Title: PSMD9, 26S proteasome non-ATPase regulatory subunit 9, Felis catus [M3WQW2]

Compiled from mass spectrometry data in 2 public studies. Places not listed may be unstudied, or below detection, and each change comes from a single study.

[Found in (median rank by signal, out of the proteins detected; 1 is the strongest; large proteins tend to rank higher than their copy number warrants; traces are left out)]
- connective tissue	rank 75 of 1800 (1 study)
- adipose tissue	rank 130 of 350 (1 study)
- skeletal muscle	rank 820 of 2100 (1 study)
- oocytes	rank 1500 of 3200 (1 study)